## Rattus norvegicus Rnf181 (E3 ubiquitin-protein ligase RNF181)

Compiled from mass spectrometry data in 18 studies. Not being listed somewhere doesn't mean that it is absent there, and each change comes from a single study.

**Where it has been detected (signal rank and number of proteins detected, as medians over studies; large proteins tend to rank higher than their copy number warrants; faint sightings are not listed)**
- NR8383 macrophages — rank 820 of 1300 (1 study)
- NR8383 cells — rank 890 of 1300 (1 study)
- right atrium — rank 2000 of 5700 (1 study)
- spleen — rank 1400 of 2600 (1 study)
- kidney — rank 3300 of 7300 (3 studies, 1600 to 4300)
- spinal cord — rank 3300 of 6600 (3 studies, 3300 to 4500)
- liver — rank 2800 of 4600 (3 studies, 1700 to 4300)
- heart — rank 3600 of 5700 (2 studies, 2600 to 4500)
- neurointermediate lobe of pituitary — rank 4200 of 6800 (1 study)
- frontal cortex — rank 4200 of 6700 (1 study)
- heart primordium — rank 4500 of 7200 (1 study)
- hippocampus — rank 5200 of 8500 (2 studies, 4600 to 5800)

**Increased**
- lung tissue of rats | 24 h after oleic acid vs before treatment | 1.6-fold (n=3)

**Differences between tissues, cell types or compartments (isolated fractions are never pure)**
- Rattus norvegicus | kidney vs lung | 4.2-fold higher (n=8, technical repeats)
- heart tissue of rats | right atrium vs right ventricle | 7.5-fold higher (n=3)